# Rattus norvegicus Ckm (Creatine kinase M-type)

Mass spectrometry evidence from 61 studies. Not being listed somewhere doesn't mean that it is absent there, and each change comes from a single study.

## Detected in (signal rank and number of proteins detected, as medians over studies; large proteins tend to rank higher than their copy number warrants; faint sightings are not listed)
* muscle; #2 of 1400 (1 study)
* plantaris muscle; #4 of 1100 (1 study)
* left ventricle; #11 of 5400 (1 study)
* gastrocnemius muscle; #3 of 400 (1 study)
* skeletal muscle; #8 of 2600 (2 studies, 2 to 15)
* left atrium; #14 of 5600 (1 study)
* right atrium; #15 of 5700 (1 study)
* tibialis anterior muscle; #7 of 640 (1 study)
* right ventricle; #17 of 3200 (2 studies, 16 to 18)
* heart left ventricle; #20 of 3000 (6 studies, 6 to 31)
* heart; #22 of 2100 (14 studies, middle half 19 to 25)
* heart ventricle; #24 of 2100 (1 study)
* cardiomyocytes; #78 of 3500 (4 studies, 51 to 240)
* frontal cortex; #150 of 4800 (1 study)
* skin; #110 of 780 (1 study)
* cerebrospinal fluid; #100 of 480 (1 study)
* saliva; #97 of 360 (1 study)
* brain; #430 of 3500 (5 studies, 280 to 4200)
* thymus; #600 of 3800 (1 study)
* trigeminal ganglion; #680 of 4800 (1 study)
* cardiomyocyte-neuron co-culture; #500 of 2500 (1 study)
* spinal cord; #800 of 6200 (3 studies, 430 to 4000)
* bronchoalveolar lavage fluid; #390 of 1100 (1 study)
* atrial cardiomyocytes; #910 of 4400 (1 study)
* cardiac fibroblasts; #790 of 2800 (1 study)
* blood plasma; #430 of 650 (2 studies, 120 to 740)
* colon; #880 of 1800 (1 study)
* hippocampus; #2000 of 8000 (3 studies, 1100 to 4700)
* prostate; #1600 of 3900 (1 study)
* neurointermediate lobe of pituitary; #4300 of 7400 (2 studies, 3800 to 4800)

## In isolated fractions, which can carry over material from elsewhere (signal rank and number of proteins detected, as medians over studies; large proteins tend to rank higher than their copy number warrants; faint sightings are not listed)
* heart, mitochondria; #26 of 790 (1 study)
* right ventricle, mitochondria; #91 of 2500 (1 study)

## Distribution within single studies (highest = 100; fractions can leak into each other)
* skeletal muscle 100, heart 35, liver 1, lung 1, down to spleen 1
* skeletal muscle 100, lung 1, kidney 1

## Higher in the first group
* membrane-enriched fraction of rat L6 myoblast cell line differentiated into myotubes; 1 day of differentiation vs undifferentiated myoblasts: 2.1-fold (n=3)
* membrane-enriched fraction of rat L6 myoblast cell line differentiated into myotubes; 3 days of differentiation vs undifferentiated myoblasts: 4.1-fold (n=3)
* membrane-enriched fraction of rat L6 myoblast cell line differentiated into myotubes; 7-day myotubes vs undifferentiated myoblasts: 24-fold (n=3)

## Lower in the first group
* heart tissue of rats; myocardial infarction vs sham operation, 15 days after operation: 1.6-fold (n=3)
* neonatal rat ventricular myocytes in culture; Tbx18 transduction vs GFP transduction: 1.6-fold (n=5)

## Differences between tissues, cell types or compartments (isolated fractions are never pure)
* Rattus norvegicus; brain vs liver: quantified only in brain (n=3)
* Rattus norvegicus; cardiac fibroblasts vs cardiomyocytes: 11-fold lower (n=3)
* femoral bone tissue of rats; defect callus with scaffold vs contralateral bone, diabetic rats, 21 days: 1.5-fold higher (n=4)
* heart tissue of rats; left atrium vs left ventricle: 1.7-fold lower (n=3)
* Rattus norvegicus; liver vs brain: 4-fold higher (n=8, technical repeats)
* Rattus norvegicus; skeletal muscle vs liver, both fresh frozen: 5000-fold higher (n=4)
* Rattus norvegicus; skeletal muscle vs heart: 3.3-fold higher (n=8, technical repeats)
* Rattus norvegicus; leg muscle vs kidney: 9800-fold higher (n=4)